== PS O-38:3 ==

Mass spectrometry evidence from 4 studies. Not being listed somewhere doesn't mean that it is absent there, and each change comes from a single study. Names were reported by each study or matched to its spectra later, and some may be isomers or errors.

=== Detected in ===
* MIA PaCa-2 cells (Homo sapiens): 1 study
* RCC4 cells (Homo sapiens): 1 study
* spinal cord (Mus musculus): 1 study
* cultured cells (Trypanosoma brucei brucei): 1 study

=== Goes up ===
* Cre-positive (Myrf loss) vs Cre-negative, 12 weeks after tamoxifen [spinal cord of Plp1-iCKO-Myrf mice]: 7.3-fold (n=5)